# Gamma interferon inducible lysosomal thiol reductase (CELE_R07E5.4), Caenorhabditis elegans

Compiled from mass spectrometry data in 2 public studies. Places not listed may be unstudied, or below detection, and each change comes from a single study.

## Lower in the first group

single whole adult Caenorhabditis elegans worms; adult day 10 vs adult day 5: 1.7× (n=10)
whole L1 larvae of Caenorhabditis elegans (wild type N2); UV-B (60 mJ/cm2, 6 h) vs mock treatment: 27× (n=5)
whole L1 larvae of Caenorhabditis elegans lin-52(n771) mutants; UV-B (60 mJ/cm2, 6 h) vs mock treatment: 21× (n=5)